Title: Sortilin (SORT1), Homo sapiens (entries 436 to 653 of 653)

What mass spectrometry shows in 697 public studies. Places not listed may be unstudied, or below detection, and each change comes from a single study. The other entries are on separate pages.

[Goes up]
* rosiglitazone vs solvent control [adipocytes differentiated in culture from stromal vascular fraction cells of human subcutaneous adipose tissue]: 10-fold (n=7)
* embryoid body differentiation vs undifferentiated stem cells [embryoid bodies differentiated from human HS980 embryonic stem cells vs human HS980 embryonic stem cells]: 1.3-fold (n=3)
* DAP5 shRNA knockdown vs non-targeting shRNA [human H9 embryonic stem cells grown on Matrigel after passage on mouse feeder fibroblasts]: 1.8-fold (n=4)
* YRDC knockdown vs control knockdown, both in high threonine medium [human GSC456 glioblastoma stem cells]: 1.4-fold (n=4)
* BRG1 knockout after 8 months vs early time point [human HCT116 colorectal cancer cells]: 1.9-fold (n=2)
* HA-tagged Orf9b expression vs mock, in TOM70 knockdown cells [human HEK293 cells grown on galactose medium]: quantified only in KD Orf9b (n=4)
* chronic heat stress 39 °C for 4 days vs 37 °C, Hsp90α knockout [human HEK293T cells]: 1.5-fold (n=3)
* PNPLA3-I148M vs wild-type PNPLA3 [human Hep3B hepatoma cells with endogenous PNPLA3 (HiBiT-tagged)]: 1.7-fold (n=8)
* PNPLA3-I148M vs wild-type PNPLA3, both treated with oleic acid for 16 h [human Hep3B hepatoma cells with endogenous PNPLA3 (HiBiT-tagged)]: 1.5-fold (n=8)
* high-dose deoxynivalenol vs DMSO vehicle [differentiated human HepaRG hepatocyte-like cells]: 1.5-fold (n=4)
* vaccinia virus infection (18 h) vs mock [human HFFF-TERT fibroblasts, cell-surface glycoprotein enrichment]: 3.9-fold (n=2)
* venetoclax-azacitidine resistant subline vs parental [human HL-60 acute myeloid leukemia cells]: quantified only in resistant (n=4)
* ionizing radiation-induced senescence vs proliferating cells [human hTERT RPE-1 retinal pigment epithelial cells]: 3-fold (n=4)
* day 1 vs day 0 of neuronal differentiation [H9 human embryonic stem cells differentiating into induced neurons by NGN2 induction]: 1.3-fold (n=2)
* day 2 vs day 0 of neuronal differentiation [H9 human embryonic stem cells differentiating into induced neurons by NGN2 induction]: 1.6-fold (n=2)
* day 4 vs day 0 of neuronal differentiation [H9 human embryonic stem cells differentiating into induced neurons by NGN2 induction]: 1.3-fold (n=2)
* iPSC 201B7 vs parental dermal fibroblasts [human induced pluripotent stem cells 201B7 vs human dermal fibroblasts HDF1388 in culture]: 4-fold (n=3)
* JC polyomavirus infection (day 14) vs mock infection [small extracellular vesicles from the supernatant of human iPSC-derived astrocytes]: 3-fold (n=4)
* JC polyomavirus infection (day 21) vs mock infection [small extracellular vesicles from the supernatant of human iPSC-derived astrocytes]: 4.9-fold (n=4)
* JC polyomavirus infection (day 28) vs mock infection [small extracellular vesicles from the supernatant of human iPSC-derived astrocytes]: 5.5-fold (n=4)
* day 60 vs day 5 of maturation, wild type [human iPSC-derived cardiomyocytes]: 3.2-fold (n=3)
* day 60 vs day 5 of maturation, cTnC D65A mutant [human iPSC-derived cardiomyocytes]: 2.7-fold (n=3)
* day 17 of differentiation vs day 0 [human induced pluripotent stem cells differentiated into keratinocytes in culture]: 1.7-fold (n=5)
* pitavastatin (24 h) vs DMSO, in BRAF-inhibitor resistant cells [human K029A melanoma cells]: 1.4-fold (n=3)
* ATP6V1E1 knockdown vs non-targeting control [lysosomes isolated by Lyso-IP from human K562 CRISPRi cells (total lysosomal extract)]: 1.3-fold (n=3)
* differentiation day 2 (48 h) vs proliferating myoblasts (day -1) [immortalized human KM155C25 skeletal muscle satellite cells]: 1.3-fold (n=3)
* differentiation day 3 (72 h) vs proliferating myoblasts (day -1) [immortalized human KM155C25 skeletal muscle satellite cells]: 1.5-fold (n=3)
* differentiation day 4 (96 h) vs proliferating myoblasts (day -1) [immortalized human KM155C25 skeletal muscle satellite cells]: 1.5-fold (n=3)
* CL1-5 cell line vs CL1-0 cell line [membrane proteins from human lung adenocarcinoma cell lines]: 1.8-fold (n=3)
* STARD7 shRNA knockdown vs control shRNA [human MCF7 breast cancer cells]: 1.6-fold (n=3)
* palbociclib (7 days) vs DMSO, in serum-containing medium [human MDA-MB-231 breast cancer cells]: 1.3-fold (n=2)
* FBL siRNA vs control siRNA (72 h) [human MDA-MB-231 breast cancer cells]: 1.6-fold (n=5)
* MDA-MB-231 triple-negative breast cancer cells vs non-tumorigenic MCF-10A cells [human MDA-MB-231 breast cancer cells vs human MCF-10A breast epithelial cells]: 2.8-fold (n=9)
* SORT1 overexpression vs empty vector [albumin-depleted conditioned medium from human MHCC97L hepatocellular carcinoma cells]: 200-fold (n=3)
* PMA (96 h) vs untreated [human MO3.13 oligodendroglial cell line]: 4.1-fold (n=3)
* PMA vs untreated [human MO3.13 oligodendroglial cell line]: 3.5-fold (n=3)
* CAF-induced MDSC vs immature dendritic cells [monocyte-derived myeloid cells from healthy human blood donors]: 2.6-fold (n=3)
* IGF1 supplementation vs none, day 3 of differentiation [primary human myotubes differentiated in culture from skeletal muscle myoblasts in serum-free medium]: 2-fold (n=4)
* day 10 vs day 1 of differentiation, without IGF1 [primary human myotubes differentiated in culture from skeletal muscle myoblasts in serum-free medium]: 2.3-fold (n=4)
* ONECUT2 induction with doxycycline vs uninduced [human NCI-H510 small cell lung cancer cells with doxycycline-inducible ONECUT2]: 2-fold (n=4)
* EZH2 inhibitor vs DMSO [human OCI-Ly8 diffuse large B cell lymphoma cells]: 1.9-fold (n=4)
* DOT1L inhibitor plus EZH2 inhibitor vs DMSO [human OCI-Ly8 diffuse large B cell lymphoma cells]: 5.2-fold (n=4)
* day 3 vs day 0 of neuronal induction, 2D culture [human ReNcell neural stem cells differentiated into neurons]: 1.7-fold (n=2)
* day 8 vs day 0 of neuronal induction, 2D culture [human ReNcell neural stem cells differentiated into neurons]: 1.5-fold (n=2)
* palbociclib 6 days vs 2 days [human RPE1 cells arrested in G1 with palbociclib]: 1.3-fold (n=3)
* palbociclib alone (enlarged) vs palbociclib plus Torin1 for 6 days [human RPE1 cells arrested in G1 with palbociclib]: 1.8-fold (n=3)
* enlarged cells vs contact-inhibited cells, both in palbociclib for 6 days [human RPE1 cells arrested in G1 with palbociclib]: 2.2-fold (n=3)
* differentiated vs undifferentiated, wild type [human SH-SY5Y neuroblastoma cells]: 1.7-fold (n=3)
* differentiation for 10 days vs undifferentiated, wild type [human SH-SY5Y neuroblastoma cells]: 2.1-fold (n=3)
* TNF plus cycloheximide (4 h) vs before treatment [culture supernatant of human THP-1 cells]: 3.6-fold (n=4)
* M1-like polarization (IFN-gamma + LPS) vs M0 macrophages [PMA-differentiated human THP-1 macrophages]: 2.2-fold (n=3)
* M2-like polarization (IL-4 + IL-13) vs M0 macrophages [PMA-differentiated human THP-1 macrophages]: 3.5-fold (n=3)
* 2% DMSO vs N2B27 medium without DMSO [human naive pluripotent stem cells differentiated in 2D culture toward trophectoderm]: 2.2-fold
* CPSF6 knockdown vs non-silencing control, both at 37 °C [human U-2 OS osteosarcoma cells]: 1.7-fold (n=4)
* CPSF6 knockdown vs non-silencing control, both at 39 °C [human U-2 OS osteosarcoma cells]: 2.3-fold (n=4)
* 1 nM R1881 for 14 h vs DMSO [human VCaP prostate cancer cells after 2 days in hormone-deprived medium]: 2.3-fold (n=3)
* 1 nM R1881 for 28 h vs DMSO [human VCaP prostate cancer cells after 2 days in hormone-deprived medium]: 2.6-fold (n=3)

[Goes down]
* dBET6-resistant vs parental [human A1847 ovarian cancer cells]: quantified only in parental (n=4)
* thalidomide-degrader-resistant vs parental [human A1847 ovarian cancer cells]: 2.6-fold (n=4)
* influenza A virus infection (18 h) vs mock [human A549 cells]: 2.1-fold (n=3)
* IFN-beta deltaS13 10x vs mock [human A549 lung epithelial cells carrying an ISG15-promoter Renilla reporter (AIR cells)]: 1.9-fold (n=3)
* SARS-CoV-2 infection (24 h) vs uninfected [human A549-ACE2 cells]: 1.4-fold (n=2)
* nsp15 H235A EndoU mutant vs wild-type SARS-CoV-2 (72 h) [human stem cell-derived lung alveolar type II epithelial cells]: 1.5-fold (n=3)
* nsp15 K290A EndoU mutant vs wild-type SARS-CoV-2 (72 h) [human stem cell-derived lung alveolar type II epithelial cells]: 1.9-fold (n=3)
* TNFa-mix vs untreated [human Caco-2 cells]: 1.8-fold (n=6)
* ancestral SARS-CoV-2 (7 days) vs UV-inactivated ancestral virus [human Calu-3 lung adenocarcinoma cells]: 1.3-fold (n=3)
* alpha variant SARS-CoV-2 (7 days) vs not infected [human Calu-3 lung adenocarcinoma cells]: 1.3-fold (n=3)
* subarachnoid hemorrhage vs control [cerebrospinal fluid from human patients]: 1.5-fold (n=4)
* interferon gamma (600 ng/ml, 48 h) vs DMSO vehicle control [colorectal cancer patient-derived organoid cells expanded in culture]: 3.5-fold (n=3)
* covalent PIN1 inhibitor CL41 vs DMSO [cultured human cells]: 2.1-fold (n=2)
* covalent PIN1 inhibitor CL71 vs DMSO [cultured human cells]: 1.3-fold (n=2)
* STM METTL3 inhibitor vs DMSO [secreted proteins in conditioned medium of cultured human cells]: 1.4-fold (n=4)
* 3D bioreactor vs 2D plate culture, supermeres [conditioned medium of human DiFi colorectal cancer cells]: 7.4-fold (n=3)
* embryoid bodies vs iPSCs [embryoid bodies differentiated from human hi12 iPSCs vs human hi12 induced pluripotent stem cells]: 1.5-fold (n=3)
* Barrett's esophagus vs normal esophagus [esophageal biopsies from humans]: 1.8-fold (n=5)
* Sendai virus (6 h) vs uninfected [human fibroblast cells]: 1.3-fold (n=2)
* Sendai virus (8 h) vs uninfected [human fibroblast cells]: 1.4-fold (n=2)
* auxin-induced UPF1 depletion (24 h) vs DMSO [human HCT116 cells with auxin-inducible degron-tagged UPF1]: 2.1-fold (n=4)
* hypoxia (1% O2, 1 week) vs normoxia (21% O2) [human HEK293 wild-type cells]: 1.9-fold (n=3)
* TSPAN2 overexpression vs CD63 overexpression [extracellular vesicles from human HEK-293T cells]: 1.6-fold (n=3)
* NDUFS2 knockout vs wild type [human HEK293T cells]: 1.5-fold (n=3)
* MARCHF6 knockout vs non-targeting control [human HEK293T cells]: 1.5-fold (n=3)
* MERS-CoV infection (24 h) vs mock [human Huh7 hepatoma cells]: 1.7-fold (n=3)
* 10 µM DUBTAC A1 (48 h) vs DMSO [human Huh7 cells]: 1.8-fold (n=3)
* Zika virus infection vs mock, in empty-vector control cells [human Huh7.5 hepatoma cells transduced with lentivirus]: 2.5-fold (n=4)
* dengue virus 2 infection vs mock, in empty-vector control cells [human Huh7.5 hepatoma cells transduced with lentivirus]: 3-fold (n=5)
* replicative senescent vs proliferative, both ATP-supplemented [NP-40-insoluble fraction of human IMR90 lung fibroblasts]: 1.5-fold (n=4)
* replicative senescent vs proliferative, both ATP-supplemented [NP-40-soluble fraction of human IMR90 lung fibroblasts]: 1.5-fold (n=4)
* Inflachromene (5 days) vs untreated [proliferative early-passage human IMR90 lung fibroblasts]: 1.9-fold (n=3)
* DMAG-17 (3 days) vs untreated [proliferative early-passage human IMR90 lung fibroblasts]: 2.4-fold (n=3)
* serum starvation (0.01% FBS, 1 day) vs complete medium [proliferative early-passage human IMR90 lung fibroblasts]: 1.7-fold (n=3)
* hydrogen peroxide (2 h, lysed 24 h later) vs untreated [proliferative early-passage human IMR90 lung fibroblasts]: 2.5-fold (n=3)
* induced hepatocytes vs iPSCs, both control [induced hepatocytes differentiated from human iPSCs in culture vs human induced pluripotent stem cells]: 1.6-fold (n=5)
* day 8 vs day 0 of neuronal differentiation [H9 human embryonic stem cells differentiating into induced neurons by NGN2 induction]: 1.3-fold (n=2)
* day 10 vs day 0 of neuronal differentiation [H9 human embryonic stem cells differentiating into induced neurons by NGN2 induction]: 1.3-fold (n=2)
* day 12 vs day 0 of neuronal differentiation [H9 human embryonic stem cells differentiating into induced neurons by NGN2 induction]: 1.6-fold (n=2)
* day 40 neurons vs undifferentiated iPSCs [human iPSC-derived NGN2-induced glial-free excitatory neurons (igNeurons) differentiated from iPSCs]: 2-fold (n=3)
* day 7 of neuronal induction vs undifferentiated iPSCs [human iPSC-derived cells carrying doxycycline-inducible NGN2, cultured feeder-free]: 1.9-fold (n=3)
* day 14 of neuronal induction vs undifferentiated iPSCs [human iPSC-derived cells carrying doxycycline-inducible NGN2, cultured feeder-free]: 1.8-fold (n=3)
* passage 0 vs day 17 of differentiation [human induced pluripotent stem cells differentiated into keratinocytes in culture]: 4.1-fold (n=5)
* IFNγ plus LPS vs IL-4 (48 h) [macrophages differentiated from human induced pluripotent stem cells]: quantified only in M2 IL-4 (n=3)
* day 4 of differentiation vs day 0 iPSCs [human Ff-I01 iPSCs differentiated into hepatocyte-like cells in 2D culture]: 3.1-fold (n=2)
* day 7 of differentiation vs day 0 iPSCs [human Ff-I01 iPSCs differentiated into hepatocyte-like cells in 2D culture]: 2-fold (n=3)
* apical-out suspension culture vs Matrigel culture, both in differentiation medium for 6 days [human jejunal enteroids derived from adult stem cells]: 9.2-fold (n=4)
* erdafitinib-resistant vs parental [human JMSU1 bladder cancer cells]: 1.9-fold (n=3)
* chronic BRAF-inhibitor resistant vs parental, both DMSO-treated [human K029A melanoma cells]: 4.5-fold (n=3)
* imatinib-resistant ImR vs parental K562, both drug-free [human K562 chronic myeloid leukemia cells and their imatinib-resistant derivative ImR]: 2.6-fold (n=4)
* triciribine (24 h) vs DMSO (24 h) [human KASUMI-10 acute lymphoblastic leukemia cells]: 1.3-fold (n=4)
* triciribine (24 h) vs DMSO (24 h) [human KASUMI-2 acute lymphoblastic leukemia cells]: 1.4-fold (n=4)
* day 34 vs day 22 of differentiation [kidney organoids differentiated from human induced pluripotent stem cells]: 1.7-fold (n=3)
* HOTAIRM1 shRNA knockdown vs non-target shRNA [human LN-229 glioblastoma cells stably expressing shRNA]: 2-fold (n=4)
* LNCaP prostate cancer cells vs benign RWPE-1 cells, both in MEM [human LNCaP prostate cancer cells vs human RWPE-1 benign prostate epithelial cells]: 2.1-fold (n=3)
* compound T (48 h) vs DMSO [human LNCaP cells]: 1.6-fold (n=3)
* day 15 of differentiation vs day 0, wild type [human LUHMES cells differentiated towards neurons in culture]: 1.7-fold (n=3)
* lung tumor vs normal tumor-adjacent tissue [lung tissue of non-small cell lung cancer patients]: 1.6-fold (n=25)
* squamous cell carcinoma vs adenocarcinoma [early-stage non-small cell lung cancer tumours]: 1.5-fold (n=32)
* M1 macrophages vs monocytes [monocyte-derived myeloid cells from healthy human blood donors vs monocytes from healthy human blood donors]: 2.1-fold (n=3)
* palbociclib (7 days) vs DMSO [serum-free culture medium of human MDA-MB-231 breast cancer cells]: 1.5-fold (n=3)
* TR-57 (150 nM, 48 h) vs DMSO vehicle [human MDA-MB-231 triple-negative breast cancer cells]: 2.4-fold (n=11)
* CPYPP (10 µM, 24 h) vs untreated [human MDA-MB-435 cells]: 3.6-fold (n=2)
* CD44 siRNA knockdown vs control [human MDA-MB-468 breast cancer cells]: 1.3-fold (n=3)
* 100 nM crenolanib vs DMSO control [human MOLM-14 acute myeloid leukemia cells]: 1.5-fold (n=3)
* crenolanib plus HPI-1 combination vs DMSO control [human MOLM-14 acute myeloid leukemia cells]: 1.6-fold (n=3)
* 100 nM crenolanib vs DMSO control [extracellular vesicles secreted by human MOLM-14 acute myeloid leukemia cells]: 2.5-fold (n=3)
* 10 nM crenolanib plus 50 nM HPI-1 vs DMSO control [extracellular vesicles secreted by human MOLM-14 acute myeloid leukemia cells]: 2.3-fold (n=3)
* CDS2 knockout vs control sgRNA [human NCI-H2030 lung cancer cells]: 1.6-fold (n=4)
* radioresistant OE33R vs parental radiosensitive OE33P [human OE33 oesophageal adenocarcinoma cells]: 1.8-fold (n=4)
* BCL2 inhibitor (72 h) vs DMSO [human high-grade serous ovarian cancer cells]: 1.6-fold (n=3)
* ATG9A knockout vs sgGAL4 control [cell surface proteins of human OVCAR-8 ovarian cancer cells]: 1.5-fold (n=3)
* day 59 duct-like organoids vs day 13 pancreatic progenitors [pancreatic cells differentiated in vitro from human embryonic stem cell line HUES8]: 5.4-fold (n=3)
* 5 uM brequinar (7 days) vs DMSO [human PaTu-8902 pancreatic cancer cells]: 1.6-fold (n=3)
* compound T (48 h) vs DMSO [human PC3 cells]: 3.3-fold (n=3)
* 12 h after enzymatic dissociation vs undissociated monolayer [human induced pluripotent stem cell-derived retinal pigment epithelium monolayers]: 1.6-fold (n=3)
* 48 h after enzymatic dissociation vs undissociated monolayer [human induced pluripotent stem cell-derived retinal pigment epithelium monolayers]: 1.7-fold (n=3)
* KSFM vs MEM culture medium in RWPE-1 cells [human RWPE-1 benign prostate epithelial cells]: 2.3-fold (n=3)
* 10 µM TBBPA vs DMSO (8 days) [in vitro differentiated human SGBS adipocytes]: 2.5-fold (n=4)
* 10 µM TCBPA vs DMSO (8 days) [in vitro differentiated human SGBS adipocytes]: 2.4-fold (n=4)
* hypoxia vs normoxia, both at pH 6.4 [human SW1222 colorectal cancer cells]: 1.6-fold (n=3)
* SW620 vs SW480 cells [human SW620 colorectal adenocarcinoma cells vs human SW480 colorectal adenocarcinoma cells]: 1.8-fold (n=3)
* temozolomide for 6 days vs untreated [human U251 glioblastoma cells under continuous temozolomide treatment]: 1.7-fold (n=5)
* 32 °C vs 37 °C in CPSF6 knockdown cells [human U-2 OS osteosarcoma cells]: 2.2-fold (n=4)
* 100 mM ethanol for 48 h vs untreated [human VL-17A cells (HepG2 derivative overexpressing alcohol dehydrogenase and CYP2E1)]: 1.9-fold (n=5)
* TA shRNA knockdown vs no knockdown, both with doxycycline for 9 days [human WaGa Merkel cell carcinoma cells]: 2.2-fold (n=3)

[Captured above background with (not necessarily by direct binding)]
* FLAG-RSK3 pull-down vs empty FLAG vector pull-down [anti-FLAG pull-downs from human 293GP cells]: quantified only in FLAG-RSK3 (n=3)
* TMEM192-HA Lyso-IP of wild type cells vs cells without HA tag [anti-HA Lyso-IP from human ARPE19 cells]: 3.5-fold (n=4)
* anti-PD-L1 proximity biotinylation pull-down vs IgG1 isotype control [streptavidin pull-downs of surface proximity-biotinylated proteins from human BLM melanoma cells]: 2.9-fold (n=3)
* RHBDL4 Dap trap vs catalytically dead Ala RHBDL4 [RHBDL4 substrate-trap pull-downs from human cells]: quantified only in Dap trap (n=3)
* DOR-APEX2 pull-down vs cytoplasmic GFP-APEX2 pull-down, both with non-targeting siRNA [streptavidin pull-downs of APEX2-biotinylated proteins from human HEK293 Flp-In cells]: 4.7-fold (n=3)
* SLC6A8 wild-type pull-down vs GFP alone [Strep-Tactin pull-downs from human HEK293 Jump-In cells expressing Strep-HA tagged bait]: quantified only in SLC6A8 WT (n=2)
* Halo-SAP25 1-200 pull-down vs Halo alone [Halo-tag affinity purifications from transiently transfected human 293T cells]: quantified only in SAP25 1-200 (n=2)
* ALFA-calnexin pull-down vs empty vector pull-down [anti-ALFA pull-downs from human HEK293T CNX knockout cells]: quantified only in ALFA-CNX (n=3)
* wild-type NOD2 pull-down vs RFP control [anti-FLAG pull-downs from human HEK293T cells expressing FLAG-tagged constructs]: quantified only in WT NOD2 (n=3)
* NOD2 p.E54K pull-down vs RFP control [anti-FLAG pull-downs from human HEK293T cells expressing FLAG-tagged constructs]: quantified only in NOD2 E54K (n=3)
* biotinylated glycoproteins vs non-biotinylated background, parental cells [cell surface of human 293T cells]: 81-fold (n=4)
* biotinylated glycoproteins vs non-biotinylated background, TECPR2 mutant cells [cell surface of human 293T cells]: 220-fold (n=4)
* YnPal probe vs palmitic acid control [NeutrAvidin pull-downs of clicked lipid-probe-labelled proteins from human HEK293T cells]: quantified only in YnPal wild type (n=2)
* alk-16 labelling vs DMSO, both hydroxylamine eluted [click chemistry streptavidin pull-downs (hydroxylamine eluted) from human HEK293T cells]: quantified only in alk-16 (n=3)
* endosome APEX2 (2xFYVE) vs cytosolic APEX2 (NES) [streptavidin pull-downs of APEX2-biotinylated proteins from human HEK293T cells]: 8.8-fold (n=3)
* late endosome/lysosome APEX2 (LAMTOR1) vs cytosolic APEX2 (NES) [streptavidin pull-downs of APEX2-biotinylated proteins from human HEK293T cells]: 5-fold (n=3)
* EMC1-myc (Bpa variants) pull-down vs empty vector control [anti-myc pull-downs from human HEK293T cells]: quantified only in EMC1-myc Bpa (n=4)
* Kv1.3-TurboID fusion pull-down vs non-TurboID control pull-down [streptavidin pull-downs of biotinylated proteins from human Jurkat T cells]: quantified only in Kv1.3-TurboID (n=3)
* GFP-TSPN6 pull-down vs GFP alone [anti-GFP pull-downs from human MCF-7 cells overexpressing GFP-tagged proteins vs anti-GFP pull-downs from human MCF-7 cells overexpressing GFP]: 11-fold (n=4)
* Flag-UBL3 pull-down vs Flag empty vector [anti-FLAG pull-downs from human MDA-MB-231 cells]: quantified only in Flag-UBL3 (n=3)
* Ac4GalNAz-labelled pull-down vs vehicle (DMSO) pull-down [streptavidin pull-downs of newly synthesized extracellular matrix proteins from human NCI-H358 lung carcinoma cells grown in decellularized rat lung scaffolds]: quantified only in scaffold Ac4GalNAz (n=3)
* endocytosed biotinylated capture vs control capture, hypoxia [streptavidin pull-downs from patient-derived glioblastoma culture U3047MG]: 11-fold (n=3)
* surface-biotinylated capture vs control capture, hypoxia [streptavidin pull-downs from patient-derived glioblastoma culture U3017MG]: 6.2-fold (n=3)
* endocytosed biotinylated capture vs control capture, hypoxia [streptavidin pull-downs from patient-derived glioblastoma culture U3017MG]: 27-fold (n=3)
* HA-FLAG-CCNF pull-down vs HA-FLAG-TBC1D7 pull-down [anti-HA pull-downs from human SH-SY5Y cells stably expressing HA-FLAG-tagged proteins]: 67-fold (n=3)

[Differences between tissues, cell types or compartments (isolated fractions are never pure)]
* late vs early endosomes, infected without amphotericin B [Homo sapiens A549 cells]: 1.9-fold lower (n=3)
* adipocyte-fraction EVs vs stromal vascular fraction EVs [Homo sapiens extracellular vesicles]: 43-fold higher (n=11)
* primary adipocytes vs stromal vascular fraction [Homo sapiens]: 3.9-fold higher (n=7)
* anion exchange early peak vs protein extract [guanidine-HCl extracts of thoracic aortic aneurysm tissue from patients]: 11-fold higher (n=3)
* anion exchange late peak vs early peak [guanidine-HCl extracts of thoracic aortic aneurysm tissue from patients]: 13-fold lower (n=3)
* density fraction 4 (endo-lysosomal-enriched EVs) vs fraction 1 (plasma membrane-enriched EVs) [extracellular vesicles isolated by density gradient from postmortem brain tissue of individuals with Alzheimer's disease]: 2.7-fold higher (n=8)
* density fraction 7 (mitochondria-enriched EVs) vs fraction 4 (endo-lysosomal-enriched EVs) [extracellular vesicles isolated by density gradient from postmortem brain tissue of individuals with Alzheimer's disease]: 1.8-fold lower (n=8)
* isolated cerebral vessels vs bulk cortical tissue [cortical brain tissue of healthy adult humans]: 2.1-fold lower (n=4)
* exomeres vs extracellular vesicle pellet, 2D culture [conditioned medium of human DiFi colorectal cancer cells]: quantified only in Exomere 2D (n=3)
* supermeres vs extracellular vesicle pellet, 2D culture [conditioned medium of human DiFi colorectal cancer cells]: quantified only in Supermere 2D (n=3)
* epithelium overlying fibroblastic foci vs IPF alveoli [laser-capture microdissected formalin-fixed lung tissue from humans]: 2-fold lower (n=11)
* fibroblasts vs embryonic stem cells [Homo sapiens]: 1.7-fold lower (n=3)
* fibroblasts vs iPSCs [Homo sapiens]: 4-fold lower (n=3)
* foreskin fibroblasts vs H9 embryonic stem cells [Homo sapiens]: 1.9-fold lower (n=3)
* foreskin fibroblasts vs HS980 embryonic stem cells [Homo sapiens]: 1.7-fold lower (n=3)
* immortalized HCMEC/D3 cells vs primary HBMVEC [Homo sapiens]: 7.7-fold higher (n=3)
* HCT116 vs HCT15 cells, both with BSA vehicle [Homo sapiens]: 1.6-fold lower (n=6)
* microsomes vs cell lysate [human HEK293T cells expressing cleavable epitope-tagged REEP5]: 2.9-fold higher (n=3)
* microsomes vs cell lysate [human HEK293T cells expressing cleavable epitope-tagged SEC61b]: 2.5-fold higher (n=3)
* HepG2 cells vs PH5CH hepatocytes [Homo sapiens]: 2.6-fold higher (n=3)
* HT-29 cells vs iPSCs [Homo sapiens]: 2.3-fold lower (n=3)
* HUVECs vs iPSCs [Homo sapiens]: 7.7-fold lower (n=3)
* hiPS cells vs HEK293 cells, both carrying inducible KRAB-dCas9 [Homo sapiens]: 22-fold higher (n=3)
* 100,000 g pellet vs 10,000 g pellet [extracellular vesicles from conditioned medium of human Jurkat cells]: 3.9-fold higher (n=3)
* KURAMOCHI vs OVSAHO cells [Homo sapiens]: 2.1-fold lower (n=6)
* KURAMOCHI vs CAOV3 cells [Homo sapiens]: 1.8-fold lower (n=6)
* MoVes vs small EVs [extracellular vesicles from human MDA-MB-231 breast cancer cells]: 2.8-fold higher (n=3)
* islets vs exocrine tissue, non-pregnant [Homo sapiens]: 2.9-fold higher (n=6)
* RKO cells vs iPSCs [Homo sapiens]: 2.5-fold lower (n=3)
* skull vs pelvis [Homo sapiens]: 1.5-fold higher (n=15)
* whole adipose tissue vs stromal vascular fraction [Homo sapiens]: 1.9-fold higher (n=7)
* white matter vs cortex in control brain [laser-microdissected formalin-fixed post-mortem human brain tissue]: 2.3-fold higher (n=3)

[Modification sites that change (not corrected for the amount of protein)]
* K254 acetylation (Q99523): HDAC3 knockout with catalytically inactive HDAC3 vs wild type [human HAP1 cells]: 1.5-fold lower (n=3)
* S793 phosphorylation (Q99523): additional 10% serum (10 min) vs untreated [human SU-DHL-4 cells]: 8.8-fold higher (n=4)
* S819 phosphorylation (Q99523): DYRK1A(WT)-SFB overexpression vs parental [human RPE-1 retinal pigment epithelial cells]: 1.8-fold higher (n=4)
* S819 phosphorylation (Q99523): kinase-dead DYRK1A(K188R)-SFB vs wild-type DYRK1A-SFB overexpression [human RPE-1 retinal pigment epithelial cells]: 2.4-fold lower (n=4)
* S825 phosphorylation (Q99523): hypoxia and glucose deprivation vs normoxia and glucose-replete [human 5637 bladder cancer cells]: 2.8-fold lower (n=3)
* S825 phosphorylation (Q99523): monkeypox virus infection (12 h) vs mock [human foreskin fibroblast HFF-1 cells]: 1.7-fold lower (n=5)
* S825 phosphorylation (Q99523): M2a (M-CSF, then IL-4 and IL-13) vs M1 (GM-CSF, then LPS and IFN-γ) [primary human monocyte-derived macrophages differentiated in vitro from blood CD14+ monocytes]: 5.5-fold lower (n=4)
* S825 phosphorylation (Q99523): USP7 inhibitor (2 h) vs untreated [human retinal pigment epithelial cells]: 1.4-fold lower (n=3)
* S825 phosphorylation (Q99523): okadaic acid vs untreated [human retinal pigment epithelial cells]: 1.7-fold lower (n=3)
* S825 phosphorylation (Q99523): DYRK1A(WT)-SFB overexpression vs parental [human RPE-1 retinal pigment epithelial cells]: 1.6-fold higher (n=4)
* S825 phosphorylation (Q99523): kinase-dead DYRK1A(K188R)-SFB vs wild-type DYRK1A-SFB overexpression [human RPE-1 retinal pigment epithelial cells]: 2.1-fold lower (n=4)
* S825 phosphorylation (Q99523): SCF (30 min) vs untreated [human skin-derived mast cells cultured from skin]: 1.5-fold lower (n=3)
* S825 phosphorylation (Q99523): SCF (30 min) vs untreated [human skin-derived mast cells cultured from foreskin tissue]: 1.5-fold lower (n=3)
* S825 phosphorylation (Q99523): 8 days vs 0 min of differentiation [human pluripotent stem cells differentiating into cerebral organoids]: 1.3-fold higher (n=4)
* S825 phosphorylation (Q99523): LB-100 (4 µM, 12 h) vs untreated [human SW-480 colorectal adenocarcinoma cells]: 2-fold lower (n=4)
* S825 phosphorylation (Q99523): hypoxia and glucose deprivation vs normoxia and glucose-replete [human T24 bladder cancer cells]: 1.7-fold lower (n=3)
* S825 phosphorylation (Q99523): SP600125 (10 µM, 48 h) vs DMSO [human U2OS cells]: 2.1-fold lower (n=3)
* Y821 phosphorylation (Q99523): CRP-XL (10 µg/ml, 5 min) vs resting [washed blood platelets from healthy adult volunteers]: 1.7-fold lower (n=5)